== LOC_Os11g37080 H/ACA ribonucleoprotein complex subunit, Oryza sativa ==

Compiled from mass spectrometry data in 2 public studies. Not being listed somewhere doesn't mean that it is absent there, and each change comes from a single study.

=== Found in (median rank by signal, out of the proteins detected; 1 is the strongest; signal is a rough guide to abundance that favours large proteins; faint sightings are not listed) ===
* cultured cells | no. 740 of 1900 (1 study)
* shoot | no. 2000 of 4300 (1 study)
* shoot (Oryza sativa with Rhizoctonia solani) | no. 2100 of 4300 (1 study)

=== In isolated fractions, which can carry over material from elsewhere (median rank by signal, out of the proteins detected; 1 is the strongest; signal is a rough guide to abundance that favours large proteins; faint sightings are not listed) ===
* shoot, extracellular vesicles (Oryza sativa with Rhizoctonia solani) | no. 760 of 3300 (1 study)
* shoot, extracellular vesicles | no. 1000 of 3900 (1 study)